# RpS14b GEO12513p1, Drosophila melanogaster

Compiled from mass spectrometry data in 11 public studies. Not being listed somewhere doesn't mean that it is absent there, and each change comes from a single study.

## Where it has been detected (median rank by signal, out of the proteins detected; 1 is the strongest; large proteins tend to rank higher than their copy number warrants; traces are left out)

* male accessory gland	#52 of 1500 (1 study)
* S2R+ cells	#280 of 4200 (1 study)
* embryo	#190 of 1600 (1 study)
* female reproductive tract	#270 of 1700 (1 study)

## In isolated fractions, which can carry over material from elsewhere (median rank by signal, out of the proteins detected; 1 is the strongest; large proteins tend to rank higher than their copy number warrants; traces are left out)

* embryo, nucleus	#13 of 3600 (1 study)
* brain, mitochondria	#270 of 2000 (1 study)

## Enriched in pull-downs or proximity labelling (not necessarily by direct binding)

* NeutrAvidin pull-downs of biotinylated proteins from fat body of Drosophila melanogaster larvae 6 h after wing imaginal disc ablation; Golgi Mgat2-TurboID vs cytosolic V5-TurboID labeling: 3.2× (n=3)
* NeutrAvidin pull-downs of biotinylated proteins from fat body of Drosophila melanogaster larvae 6 h after wing imaginal disc ablation; ER BirA*G3-ER vs cytosolic V5-TurboID labeling: 2.1× (n=3)
* NeutrAvidin pull-downs of biotinylated proteins from fat body of Drosophila melanogaster larvae 0 h after wing imaginal disc ablation; Golgi Mgat2-TurboID vs cytosolic V5-TurboID labeling: 4.8× (n=3)
* NeutrAvidin pull-downs of biotinylated proteins from fat body of Drosophila melanogaster larvae 0 h after wing imaginal disc ablation; ER BirA*G3-ER vs cytosolic V5-TurboID labeling: 2.1× (n=3)
* NeutrAvidin pull-downs of biotinylated proteins from fat body of non-ablated Drosophila melanogaster larvae, sampled at the 6 h time point; Golgi Mgat2-TurboID vs lacZ without TurboID: 2.7× (n=3)
* co-immunoprecipitates from Drosophila melanogaster tissue; Sickie co-immunoprecipitation vs mCherry control: quantified only in Sickie pull-down (n=3)
* anti-HA pull-downs from Drosophila melanogaster; Nxf2-HA pull-down vs untagged control: 3.8× (n=2)
* peptides released from oligo-dT pull-downs of Drosophila S2 cells; formaldehyde crosslinked vs non-crosslinked: quantified only in FA (n=3)

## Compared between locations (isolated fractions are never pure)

* Drosophila melanogaster; jump muscle vs flight muscle: 1.4× lower (n=2)

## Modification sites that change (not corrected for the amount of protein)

* K10 SUMOylation (diGly remnant on lysine) (C0HKA1): ovaries of adult Drosophila melanogaster, Ni-affinity purified and K-GG enriched; 6xHis-SUMO-TR pull-down vs wild-type control pull-down: quantified only in His-SUMO (n=3)